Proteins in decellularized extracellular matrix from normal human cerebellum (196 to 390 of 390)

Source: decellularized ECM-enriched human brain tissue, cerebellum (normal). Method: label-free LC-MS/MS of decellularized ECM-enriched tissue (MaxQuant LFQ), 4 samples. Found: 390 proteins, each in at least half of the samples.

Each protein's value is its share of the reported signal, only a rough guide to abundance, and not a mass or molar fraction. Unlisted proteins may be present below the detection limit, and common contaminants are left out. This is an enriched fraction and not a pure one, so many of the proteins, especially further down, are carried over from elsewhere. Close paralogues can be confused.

| gene | protein | share (%) | seen in |
| --- | --- | --- | --- |
| COL14A1 | Collagen alpha-1(XIV) chain | 0.025 | 3/4 |
| DDX3X | ATP-dependent RNA helicase DDX3X | 0.024 | 4/4 |
| SUCLA2 | Succinate--CoA ligase [ADP-forming] subunit beta, mitochondrial | 0.024 | 3/4 |
| TMT1A | Thiol S-methyltransferase TMT1A | 0.024 | 4/4 |
| NUMA1 | Nuclear mitotic apparatus protein 1 | 0.024 | 3/4 |
| RASIP1 | Ras-interacting protein 1 | 0.024 | 3/4 |
| RPSA | Small ribosomal subunit protein uS2 | 0.024 | 4/4 |
| NDUFA10 | NADH dehydrogenase [ubiquinone] 1 alpha subcomplex subunit 10, mitochondrial | 0.023 | 4/4 |
| USP5 | Ubiquitin carboxyl-terminal hydrolase 5 | 0.023 | 4/4 |
| SLC25A5 | ADP/ATP translocase 2 | 0.023 | 4/4 |
| PRDX2 | Peroxiredoxin-2 | 0.023 | 4/4 |
| HNRNPR | Heterogeneous nuclear ribonucleoprotein R | 0.023 | 3/4 |
| DARS1 | Aspartate--tRNA ligase, cytoplasmic | 0.023 | 3/4 |
| XRCC5 | X-ray repair cross-complementing protein 5 | 0.023 | 4/4 |
| AHCYL1/AHCYL2 | S-adenosylhomocysteine hydrolase-like protein 1 | 0.022 | 3/4 |
| H1-5 | Histone H1.5 | 0.022 | 2/4 |
| ATP6V0A1 | V-type proton ATPase 116 kDa subunit a 1 | 0.022 | 3/4 |
| PAFAH1B1 | Platelet-activating factor acetylhydrolase IB subunit beta | 0.022 | 4/4 |
| GNA11 | Guanine nucleotide-binding protein subunit alpha-11 | 0.022 | 3/4 |
| TRIM28 | Transcription intermediary factor 1-beta | 0.022 | 3/4 |
| RPN1 | Dolichyl-diphosphooligosaccharide--protein glycosyltransferase subunit 1 | 0.022 | 3/4 |
| PRKCG | Protein kinase C gamma type | 0.022 | 3/4 |
| ATP1A3 | Sodium/potassium-transporting ATPase subunit alpha-3 | 0.022 | 4/4 |
| RPL13 | Large ribosomal subunit protein eL13 | 0.022 | 3/4 |
| HSPA12A | Heat shock 70 kDa protein 12A | 0.022 | 3/4 |
| VCAN | Versican core protein | 0.021 | 3/4 |
| LDHA | L-lactate dehydrogenase A chain | 0.021 | 4/4 |
| GGH | Gamma-glutamyl hydrolase | 0.021 | 3/4 |
| C4A/C4B | Complement C4-A | 0.021 | 3/4 |
| ATP1B1 | Sodium/potassium-transporting ATPase subunit beta-1 | 0.021 | 3/4 |
| ARF1/ARF3 | ADP-ribosylation factor 1 | 0.021 | 4/4 |
| RPL14 | Large ribosomal subunit protein eL14 | 0.021 | 3/4 |
| RHOG | Rho-related GTP-binding protein RhoG | 0.02 | 3/4 |
| SLC25A11 | Mitochondrial 2-oxoglutarate/malate carrier protein | 0.02 | 4/4 |
| HSP90AA1 | Heat shock protein HSP 90-alpha | 0.02 | 4/4 |
| HNRNPC/HNRNPCL4/HNRNPCL1/… | Heterogeneous nuclear ribonucleoproteins C1/C2 | 0.02 | 3/4 |
| GPI | Glucose-6-phosphate isomerase | 0.02 | 4/4 |
| HNRNPH3 | Heterogeneous nuclear ribonucleoprotein H3 | 0.019 | 4/4 |
| COX7A2 | Cytochrome c oxidase subunit 7A2, mitochondrial | 0.019 | 3/4 |
| RNH1 | Ribonuclease inhibitor | 0.019 | 4/4 |
| CLIC4 | Chloride intracellular channel protein 4 | 0.019 | 4/4 |
| NSF | Vesicle-fusing ATPase | 0.019 | 4/4 |
| COL21A1 | Collagen alpha-1(XXI) chain | 0.019 | 3/4 |
| RPS9 | Small ribosomal subunit protein uS4 | 0.018 | 3/4 |
| HNRNPF | Heterogeneous nuclear ribonucleoprotein F | 0.018 | 3/4 |
| PRKDC | DNA-dependent protein kinase catalytic subunit | 0.018 | 4/4 |
| COPG1 | Coatomer subunit gamma-1 | 0.018 | 3/4 |
| PLG | Plasminogen | 0.018 | 3/4 |
| UBA1 | Ubiquitin-like modifier-activating enzyme 1 | 0.017 | 3/4 |
| VWA1 | von Willebrand factor A domain-containing protein 1 | 0.017 | 2/4 |
| COL5A3 | Collagen alpha-3(V) chain | 0.017 | 2/4 |
| STAT3 | Signal transducer and activator of transcription 3 | 0.017 | 3/4 |
| MYH10 | Myosin-10 | 0.017 | 3/4 |
| NCL | Nucleolin | 0.017 | 3/4 |
| ACO2 | Aconitate hydratase, mitochondrial | 0.017 | 3/4 |
| CNDP2 | Cytosolic non-specific dipeptidase | 0.017 | 4/4 |
| RPL7 | Large ribosomal subunit protein uL30 | 0.017 | 4/4 |
| IQGAP1 | Ras GTPase-activating-like protein IQGAP1 | 0.016 | 4/4 |
| HADHA | Trifunctional enzyme subunit alpha, mitochondrial | 0.016 | 3/4 |
| ENO1 | Alpha-enolase | 0.016 | 4/4 |
| LAMC3 | Laminin subunit gamma-3 | 0.016 | 3/4 |
| EPB41L3 | Band 4.1-like protein 3 | 0.016 | 3/4 |
| RAP1B/RAP1BL/RAP1A | Ras-related protein Rap-1b | 0.016 | 4/4 |
| HNRNPDL | Heterogeneous nuclear ribonucleoprotein D-like | 0.016 | 3/4 |
| PPP1CB/PPP1CC/PPP1CA | Serine/threonine-protein phosphatase PP1-beta catalytic subunit | 0.016 | 4/4 |
| PRDX1 | Peroxiredoxin-1 | 0.016 | 3/4 |
| TCP1 | T-complex protein 1 subunit alpha | 0.016 | 3/4 |
| PTBP1 | Polypyrimidine tract-binding protein 1 | 0.015 | 3/4 |
| ACTN4 | Alpha-actinin-4 | 0.015 | 3/4 |
| MATR3 | Matrin-3 | 0.015 | 3/4 |
| DNM1 | Dynamin-1 | 0.015 | 4/4 |
| VPS35 | Vacuolar protein sorting-associated protein 35 | 0.015 | 4/4 |
| COL4A6 | Collagen alpha-6(IV) chain | 0.015 | 2/4 |
| CNTN1 | Contactin-1 | 0.015 | 3/4 |
| EIF4H | Eukaryotic translation initiation factor 4H | 0.015 | 3/4 |
| ACTR1A | Alpha-centractin | 0.014 | 3/4 |
| SNAP91 | Clathrin coat assembly protein AP180 | 0.014 | 3/4 |
| TUBB6 | Tubulin beta-6 chain | 0.014 | 4/4 |
| IDH3A | Isocitrate dehydrogenase [NAD] subunit alpha, mitochondrial | 0.014 | 3/4 |
| GNAS | Guanine nucleotide-binding protein G(s) subunit alpha isoforms short | 0.014 | 3/4 |
| NDUFS1 | NADH-ubiquinone oxidoreductase 75 kDa subunit, mitochondrial | 0.014 | 2/4 |
| IGKC | Immunoglobulin kappa constant | 0.014 | 3/4 |
| HSD17B10 | 3-hydroxyacyl-CoA dehydrogenase type-2 | 0.013 | 3/4 |
| EPB41L2 | Band 4.1-like protein 2 | 0.013 | 3/4 |
| PFKP | ATP-dependent 6-phosphofructokinase, platelet type | 0.013 | 4/4 |
| SORBS1 | Sorbin and SH3 domain-containing protein 1 | 0.013 | 3/4 |
| TNXB | Tenascin-X | 0.013 | 3/4 |
| DNM3 | Dynamin-3 | 0.013 | 3/4 |
| ALDH6A1 | Methylmalonate-semialdehyde/malonate-semialdehyde dehydrogenase [acylating], mitochondrial | 0.013 | 3/4 |
| ERLIN2 | Erlin-2 | 0.013 | 3/4 |
| LAMA1 | Laminin subunit alpha-1 | 0.012 | 4/4 |
| PRDX5 | Peroxiredoxin-5, mitochondrial | 0.012 | 3/4 |
| MAP1B | Microtubule-associated protein 1B | 0.012 | 3/4 |
| FHL1 | Four and a half LIM domains protein 1 | 0.012 | 2/4 |
| CLIC1 | Chloride intracellular channel protein 1 | 0.012 | 2/4 |
| SYN2 | Synapsin-2 | 0.012 | 2/4 |
| CRMP1 | Dihydropyrimidinase-related protein 1 | 0.012 | 3/4 |
| RPN2 | Dolichyl-diphosphooligosaccharide--protein glycosyltransferase subunit 2 | 0.012 | 4/4 |
| COX4I1 | Cytochrome c oxidase subunit 4 isoform 1, mitochondrial | 0.012 | 3/4 |
| PHB2 | Prohibitin-2 | 0.012 | 3/4 |
| IDH3G | Isocitrate dehydrogenase [NAD] subunit gamma, mitochondrial | 0.011 | 3/4 |
| HACD3 | Very-long-chain (3R)-3-hydroxyacyl-CoA dehydratase 3 | 0.011 | 3/4 |
| MYH11 | Myosin-11 | 0.011 | 2/4 |
| KIF5B | Kinesin-1 heavy chain | 0.011 | 2/4 |
| CTNND1 | Catenin delta-1 | 0.011 | 3/4 |
| RPS5 | Small ribosomal subunit protein uS7 | 0.011 | 2/4 |
| RPL18A | Large ribosomal subunit protein eL20 | 0.01 | 2/4 |
| IGHG1 | Immunoglobulin heavy constant gamma 1 | 0.01 | 2/4 |
| STAT1 | Signal transducer and activator of transcription 1-alpha/beta | 0.01 | 3/4 |
| MGST3 | Glutathione S-transferase 3, mitochondrial | 0.0097 | 3/4 |
| TPI1 | Triosephosphate isomerase | 0.0096 | 2/4 |
| RHOC/RHOA | Rho-related GTP-binding protein RhoC | 0.0096 | 2/4 |
| AKR1A1 | Aldo-keto reductase family 1 member A1 | 0.0096 | 2/4 |
| COMT | Catechol O-methyltransferase | 0.0095 | 3/4 |
| COPA | Coatomer subunit alpha | 0.0093 | 2/4 |
| PRELP | Prolargin | 0.0092 | 2/4 |
| VCP | Transitional endoplasmic reticulum ATPase | 0.009 | 3/4 |
| TPP1 | Tripeptidyl-peptidase 1 | 0.0089 | 2/4 |
| JCAD | Junctional cadherin 5-associated protein | 0.0086 | 2/4 |
| SLC25A12 | Electrogenic aspartate/glutamate antiporter SLC25A12, mitochondrial | 0.0085 | 2/4 |
| ARF6 | ADP-ribosylation factor 6 | 0.0085 | 2/4 |
| GANAB | Neutral alpha-glucosidase AB | 0.0083 | 2/4 |
| PGAM1 | Phosphoglycerate mutase 1 | 0.0081 | 3/4 |
| DPT | Dermatopontin | 0.0081 | 2/4 |
| TNS2 | Tensin-2 | 0.0079 | 2/4 |
| TMEM43 | Transmembrane protein 43 | 0.0077 | 3/4 |
| ATP5MF | ATP synthase F(0) complex subunit f, mitochondrial | 0.0077 | 4/4 |
| ILK | Scaffold protein ILK | 0.0076 | 2/4 |
| DDX1 | ATP-dependent RNA helicase DDX1 | 0.0076 | 2/4 |
| ACLY | ATP-citrate synthase | 0.0076 | 3/4 |
| ITIH5 | Inter-alpha-trypsin inhibitor heavy chain H5 | 0.0075 | 2/4 |
| ALB | Albumin | 0.0075 | 3/4 |
| ANP32E | Acidic leucine-rich nuclear phosphoprotein 32 family member E | 0.0073 | 3/4 |
| ELN | Elastin | 0.0072 | 2/4 |
| TAGLN2 | Transgelin-2 | 0.0069 | 2/4 |
| PGK1 | Phosphoglycerate kinase 1 | 0.0068 | 3/4 |
| GOT2 | Aspartate aminotransferase, mitochondrial | 0.0068 | 2/4 |
| TAGLN3 | Transgelin-3 | 0.0067 | 2/4 |
| C1QBP | Complement component 1 Q subcomponent-binding protein, mitochondrial | 0.0067 | 2/4 |
| CYFIP1 | Cytoplasmic FMR1-interacting protein 1 | 0.0067 | 3/4 |
| CAMK2G | Calcium/calmodulin-dependent protein kinase type II subunit gamma | 0.0065 | 3/4 |
| RPL30 | Large ribosomal subunit protein eL30 | 0.0065 | 3/4 |
| ATP2B2 | Plasma membrane calcium-transporting ATPase 2 | 0.0064 | 2/4 |
| MYLK | Myosin light chain kinase, smooth muscle | 0.0063 | 2/4 |
| RPL13A | Large ribosomal subunit protein uL13 | 0.0062 | 2/4 |
| ATP5MG | ATP synthase F(0) complex subunit g, mitochondrial | 0.0062 | 2/4 |
| HSD17B12 | Very-long-chain 3-oxoacyl-CoA reductase | 0.0062 | 2/4 |
| S100A9 | Protein S100-A9 | 0.0061 | 2/4 |
| PPFIBP1/PPFIBP2 | Liprin-beta-1 | 0.006 | 2/4 |
| BLVRB | Flavin reductase (NADPH) | 0.0058 | 2/4 |
| SERPINH1 | Serpin H1 | 0.0058 | 2/4 |
| KANK3 | KN motif and ankyrin repeat domain-containing protein 3 | 0.0058 | 2/4 |
| RAB2A/RAB2B | Ras-related protein Rab-2A | 0.0055 | 2/4 |
| RRAS | Ras-related protein R-Ras | 0.0054 | 2/4 |
| ABCG2 | Broad substrate specificity ATP-binding cassette transporter ABCG2 | 0.0053 | 2/4 |
| RPL22 | Large ribosomal subunit protein eL22 | 0.0053 | 2/4 |
| TGFB1I1 | Transforming growth factor beta-1-induced transcript 1 protein | 0.0052 | 3/4 |
| RAB7A | Ras-related protein Rab-7a | 0.0052 | 2/4 |
| LDHB | L-lactate dehydrogenase B chain | 0.0052 | 2/4 |
| PPP2R1A | Serine/threonine-protein phosphatase 2A 65 kDa regulatory subunit A alpha isoform | 0.005 | 3/4 |
| DPYSL3 | Dihydropyrimidinase-related protein 3 | 0.005 | 2/4 |
| COPB2 | Coatomer subunit beta' | 0.0049 | 2/4 |
| SRPX | Sushi repeat-containing protein SRPX | 0.0048 | 2/4 |
| INF2 | Inverted formin-2 | 0.0047 | 2/4 |
| XPO1 | Exportin-1 | 0.0047 | 2/4 |
| NDUFB9 | NADH dehydrogenase [ubiquinone] 1 beta subcomplex subunit 9 | 0.0046 | 2/4 |
| NDUFA9 | NADH dehydrogenase [ubiquinone] 1 alpha subcomplex subunit 9, mitochondrial | 0.0045 | 2/4 |
| GSTM3 | Glutathione S-transferase Mu 3 | 0.0045 | 2/4 |
| ANXA2/ANXA2P2 | Annexin A2 | 0.0044 | 2/4 |
| COX6B1 | Cytochrome c oxidase subunit 6B1 | 0.0043 | 2/4 |
| AP2A1 | AP-2 complex subunit alpha-1 | 0.0042 | 2/4 |
| U2AF2 | Splicing factor U2AF 65 kDa subunit | 0.0035 | 2/4 |
| ATP5F1C | ATP synthase F(1) complex subunit gamma, mitochondrial | 0.0035 | 2/4 |
| FERMT3 | Fermitin family homolog 3 | 0.0035 | 2/4 |
| KPNB1 | Importin subunit beta-1 | 0.0034 | 2/4 |
| HSD17B11 | Estradiol 17-beta-dehydrogenase 11 | 0.0033 | 2/4 |
| NCDN | Neurochondrin | 0.0033 | 2/4 |
| ESYT2 | Extended synaptotagmin-2 | 0.0033 | 2/4 |
| LONP1 | Lon protease homolog, mitochondrial | 0.0032 | 2/4 |
| SEC31A | Protein transport protein Sec31A | 0.0031 | 2/4 |
| SYNJ1 | Synaptojanin-1 | 0.003 | 2/4 |
| TAP1 | Antigen peptide transporter 1 | 0.0028 | 2/4 |
| SRI | Sorcin | 0.0027 | 2/4 |
| SNRNP200 | U5 small nuclear ribonucleoprotein 200 kDa helicase | 0.0027 | 2/4 |
| ABAT | 4-aminobutyrate aminotransferase, mitochondrial | 0.0026 | 2/4 |
| MTCH2 | Mitochondrial carrier homolog 2 | 0.0026 | 2/4 |
| RPS2 | Small ribosomal subunit protein uS5 | 0.0026 | 2/4 |
| MYOF | Myoferlin | 0.0025 | 2/4 |
| IARS2 | Isoleucine--tRNA ligase, mitochondrial | 0.0023 | 2/4 |
| CDC37 | Hsp90 co-chaperone Cdc37 | 0.0021 | 2/4 |
| DCXR | L-xylulose reductase | 0.002 | 2/4 |
| CCT2 | T-complex protein 1 subunit beta | 0.0018 | 2/4 |
| ANXA5 | Annexin A5 | 0.0017 | 2/4 |
| NNT | NAD(P) transhydrogenase, mitochondrial | 0.0015 | 2/4 |
| RPS7 | Small ribosomal subunit protein eS7 | 0.00071 | 2/4 |